**SNCA, Alpha-synuclein, Macaca fascicularis**

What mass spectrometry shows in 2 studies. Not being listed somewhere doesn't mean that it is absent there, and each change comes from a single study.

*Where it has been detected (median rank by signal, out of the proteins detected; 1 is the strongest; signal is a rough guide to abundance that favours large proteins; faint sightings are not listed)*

  cerebral cortex	#150 of 5300 (1 study)
  spinal cord	#600 of 5200 (1 study)

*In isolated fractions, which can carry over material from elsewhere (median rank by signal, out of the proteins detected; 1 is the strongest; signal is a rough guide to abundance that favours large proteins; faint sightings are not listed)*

  cerebral cortex, synaptosomes	#110 of 7900 (1 study)